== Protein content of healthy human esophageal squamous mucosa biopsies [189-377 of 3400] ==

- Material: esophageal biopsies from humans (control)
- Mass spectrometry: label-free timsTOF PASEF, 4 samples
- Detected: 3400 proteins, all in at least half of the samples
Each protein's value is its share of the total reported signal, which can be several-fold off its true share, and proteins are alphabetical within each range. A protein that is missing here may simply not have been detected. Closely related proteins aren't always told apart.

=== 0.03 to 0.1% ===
gene,accession,description
ABCD3,P28288,ATP-binding cassette sub-family D member 3
ADAR,P55265,Double-stranded RNA-specific adenosine deaminase
ALDH2,P05091,"Aldehyde dehydrogenase, mitochondrial"
ALDH3A1,P30838,"Aldehyde dehydrogenase, dimeric NADP-preferring"
ALDH7A1,P49419,Alpha-aminoadipic semialdehyde dehydrogenase
ALDH9A1,P49189,4-trimethylaminobutyraldehyde dehydrogenase
ALDOC,P09972,Fructose-bisphosphate aldolase C
ANXA5,P08758,Annexin A5
APRT,P07741,Adenine phosphoribosyltransferase
ARPC4,P59998,Actin-related protein 2/3 complex subunit 4
ATP5F1C,P36542,"ATP synthase F(1) complex subunit gamma, mitochondrial"
ATP5F1D,P30049,"ATP synthase F(1) complex subunit delta, mitochondrial"
ATP5PD,O75947,"ATP synthase peripheral stalk subunit d, mitochondrial"
ATP5PO,P48047,"ATP synthase peripheral stalk subunit OSCP, mitochondrial"
BAIAP2L1,Q9UHR4,BAR/IMD domain-containing adapter protein 2-like 1
BLVRB,P30043,Flavin reductase (NADPH)
BTF3,P20290,Transcription factor BTF3
C1QBP,Q07021,"Complement component 1 Q subcomponent-binding protein, mitochondrial"
C3,P01024,Complement C3
C6,P13671,Complement component C6
CA1,P00915,Carbonic anhydrase 1
CALD1,Q05682,Caldesmon
CANX,P27824,Calnexin
CAP1,Q01518,Adenylyl cyclase-associated protein 1
CAPZB,P47756,F-actin-capping protein subunit beta
CASP1,P29466,Caspase-1
CAT,P04040,Catalase
CBR1,P16152,Carbonyl reductase [NADPH] 1
CCT6A,P40227,T-complex protein 1 subunit zeta
CCT8,P50990,T-complex protein 1 subunit theta
CDH1,P12830,Cadherin-1
CKAP4,Q07065,Cytoskeleton-associated protein 4
CKMT1A,P12532,"Creatine kinase U-type, mitochondrial"
CLCA4,Q14CN2,Calcium-activated chloride channel regulator 4
CLIP2,Q9UDT6,CAP-Gly domain-containing linker protein 2
CLTC,Q00610,Clathrin heavy chain 1
CMPK1,P30085,UMP-CMP kinase
COL12A1,Q99715,Collagen alpha-1(XII) chain
COL1A2,P08123,Collagen alpha-2(I) chain
CP,P00450,Ceruloplasmin
CRYZ,Q08257,Quinone oxidoreductase
CTNNA1,P35221,Catenin alpha-1
CTSD,P07339,Cathepsin D
CTTN,Q14247,Src substrate cortactin
DBNL,Q9UJU6,Drebrin-like protein
DES,P17661,Desmin
DNAJC7,Q99615,DnaJ homolog subfamily C member 7
DPYSL2,Q16555,Dihydropyrimidinase-related protein 2
ECHS1,P30084,"Enoyl-CoA hydratase, mitochondrial"
ECM1,Q16610,Extracellular matrix protein 1
EEF1B2,P24534,Elongation factor 1-beta
EEF1D,P29692,Elongation factor 1-delta
EEF1G,P26641,Elongation factor 1-gamma
EIF4A1,P60842,Eukaryotic initiation factor 4A-I
EIF4G1,Q04637,Eukaryotic translation initiation factor 4 gamma 1
EIF5A,P63241,Eukaryotic translation initiation factor 5A-1
ERP29,P30040,Endoplasmic reticulum resident protein 29
FGA,P02671,Fibrinogen alpha chain
FGFBP1,Q14512,Fibroblast growth factor-binding protein 1
FGG,P02679,Fibrinogen gamma chain
FKBP3,Q00688,Peptidyl-prolyl cis-trans isomerase FKBP3
FLNA,P21333,Filamin-A
GDI2,P50395,Rab GDP dissociation inhibitor beta
GPI,P06744,Glucose-6-phosphate isomerase
H1-3,P16402,Histone H1.3
HADHA,P40939,"Trifunctional enzyme subunit alpha, mitochondrial"
HECTD1,Q9ULT8,E3 ubiquitin-protein ligase HECTD1
HK1,P19367,Hexokinase-1
HNRNPA3,P51991,Heterogeneous nuclear ribonucleoprotein A3
HNRNPD,Q14103,Heterogeneous nuclear ribonucleoprotein D0
HNRNPM,P52272,Heterogeneous nuclear ribonucleoprotein M
HNRNPU,Q00839,Heterogeneous nuclear ribonucleoprotein U
HSD17B10,Q99714,3-hydroxyacyl-CoA dehydrogenase type-2
HSP90B1,P14625,Endoplasmin
HSPG2,P98160,Basement membrane-specific heparan sulfate proteoglycan core protein
HYOU1,Q9Y4L1,Hypoxia up-regulated protein 1
IGHA1,P01876,Immunoglobulin heavy constant alpha 1
IGHM,P01871,Immunoglobulin heavy constant mu
IQGAP1,P46940,Ras GTPase-activating-like protein IQGAP1
ITIH1,P19827,Inter-alpha-trypsin inhibitor heavy chain H1
KPNB1,Q14974,Importin subunit beta-1
KRT8,P05787,"Keratin, type II cytoskeletal 8"
LAD1,O00515,Ladinin-1
LAMA4,Q16363,Laminin subunit alpha-4
LAMB3,Q13751,Laminin subunit beta-3
LDHB,P07195,L-lactate dehydrogenase B chain
LIMCH1,Q9UPQ0,LIM and calponin homology domains-containing protein 1
LMNB1,P20700,Lamin-B1
LYZ,P61626,Lysozyme C
MACROH2A1,O75367,Core histone macro-H2A.1
MAGED2,Q9UNF1,Melanoma-associated antigen D2
MAP4,P27816,Microtubule-associated protein 4
MDH1,P40925,"Malate dehydrogenase, cytoplasmic"
MTCH2,Q9Y6C9,Mitochondrial carrier homolog 2
MUC21,Q5SSG8,Mucin-21
MYL12B,O14950,Myosin regulatory light chain 12B
NIBAN2,Q96TA1,Protein Niban 2
NONO,Q15233,Non-POU domain-containing octamer-binding protein
PA2G4,Q9UQ80,Proliferation-associated protein 2G4
PABPN1,Q86U42,Polyadenylate-binding protein 2
PALLD,Q8WX93,Palladin
PARK7,Q99497,Parkinson disease protein 7
PARP14,Q460N5,Protein mono-ADP-ribosyltransferase PARP14
PC,P11498,"Pyruvate carboxylase, mitochondrial"
PCBP1,Q15365,Poly(rC)-binding protein 1
PDCD6IP,Q8WUM4,Programmed cell death 6-interacting protein
PDIA6,Q15084,Protein disulfide-isomerase A6
PDLIM1,O00151,PDZ and LIM domain protein 1
PEBP1,P30086,Phosphatidylethanolamine-binding protein 1
PHB1,P35232,Prohibitin 1
PHB2,Q99623,Prohibitin-2
PKP3,Q9Y446,Plakophilin-3
PLS3,P13797,Plastin-3
PPP2R1A,P30153,Serine/threonine-protein phosphatase 2A 65 kDa regulatory subunit A alpha isoform
PRDX6,P30041,Peroxiredoxin-6
PRKCD,Q05655,Protein kinase C delta type
PRKDC,P78527,DNA-dependent protein kinase catalytic subunit
PRPF6,O94906,Pre-mRNA-processing factor 6
PSMA7,O14818,Proteasome subunit alpha type-7
PSMB1,P20618,Proteasome subunit beta type-1
PSME1,Q06323,Proteasome activator complex subunit 1
RAB11B,Q15907,Ras-related protein Rab-11B
RAB7A,P51149,Ras-related protein Rab-7a
RAD23B,P54727,UV excision repair protein RAD23 homolog B
RAN,P62826,GTP-binding nuclear protein Ran
RP1,P56715,Oxygen-regulated protein 1
RPL10A,P62906,Large ribosomal subunit protein uL1
RPL13A,P40429,Large ribosomal subunit protein uL13
RPL14,P50914,Large ribosomal subunit protein eL14
RPL19,P84098,Large ribosomal subunit protein eL19
RPL22,P35268,Large ribosomal subunit protein eL22
RPL24,P83731,Large ribosomal subunit protein eL24
RPL27,P61353,Large ribosomal subunit protein eL27
RPL3,P39023,Large ribosomal subunit protein uL3
RPL35,P42766,Large ribosomal subunit protein uL29
RPL36,Q9Y3U8,Large ribosomal subunit protein eL36
RPL38,P63173,Large ribosomal subunit protein eL38
RPL4,P36578,Large ribosomal subunit protein uL4
RPL6,Q02878,Large ribosomal subunit protein eL6
RPL7,P18124,Large ribosomal subunit protein uL30
RPL8,P62917,Large ribosomal subunit protein uL2
RPLP2,P05387,Large ribosomal subunit protein P2
RPS11,P62280,Small ribosomal subunit protein uS17
RPS12,P25398,Small ribosomal subunit protein eS12
RPS13,P62277,Small ribosomal subunit protein uS15
RPS16,P62249,Small ribosomal subunit protein uS9
RPS19,P39019,Small ribosomal subunit protein eS19
RPS2,P15880,Small ribosomal subunit protein uS5
RPS24,P62847,Small ribosomal subunit protein eS24
RPS4X,P62701,"Small ribosomal subunit protein eS4, X isoform"
RPS8,P62241,Small ribosomal subunit protein eS8
RRBP1,Q9P2E9,Ribosome-binding protein 1
RTN4,Q9NQC3,Reticulon-4
S100A14,Q9HCY8,Protein S100-A14
SBSN,Q6UWP8,Suprabasin
SERPINB5,P36952,Serpin B5
SERPINC1,P01008,Antithrombin-III
SERPING1,P05155,Plasma protease C1 inhibitor
SFPQ,P23246,"Splicing factor, proline- and glutamine-rich"
SLC25A3,Q00325,Solute carrier family 25 member 3
SORBS1,Q9BX66,Sorbin and SH3 domain-containing protein 1
SORD,Q00796,Sorbitol dehydrogenase
SPTB,P11277,"Spectrin beta chain, erythrocytic"
SRP54,P61011,Signal recognition particle subunit SRP54
SRPRA,P08240,Signal recognition particle receptor subunit alpha
SRSF2,Q01130,Serine/arginine-rich splicing factor 2
SUCLG2,Q96I99,"Succinate--CoA ligase [GDP-forming] subunit beta, mitochondrial"
SYNCRIP,O60506,Heterogeneous nuclear ribonucleoprotein Q
TALDO1,P37837,Transaldolase
TCP1,P17987,T-complex protein 1 subunit alpha
TLN1,Q9Y490,Talin-1
TMED10,P49755,Transmembrane emp24 domain-containing protein 10
TPM3,P06753,Tropomyosin alpha-3 chain
TPT1,P13693,Translationally-controlled tumor protein
TUBB6,Q9BUF5,Tubulin beta-6 chain
TUFM,P49411,"Elongation factor Tu, mitochondrial"
TWF1,Q12792,Twinfilin-1
TYMP,P19971,Thymidine phosphorylase
UBA1,P22314,Ubiquitin-like modifier-activating enzyme 1
UQCRC2,P22695,"Cytochrome b-c1 complex subunit 2, mitochondrial"
UTRN,P46939,Utrophin
VCL,P18206,Vinculin
VDAC1,P21796,Non-selective voltage-gated ion channel VDAC1
VDAC2,P45880,Non-selective voltage-gated ion channel VDAC2
XRCC6,P12956,X-ray repair cross-complementing protein 6
YBX1,P67809,Y-box-binding protein 1
YBX3,P16989,Y-box-binding protein 3
YWHAB,P31946,14-3-3 protein beta/alpha
YWHAG,P61981,14-3-3 protein gamma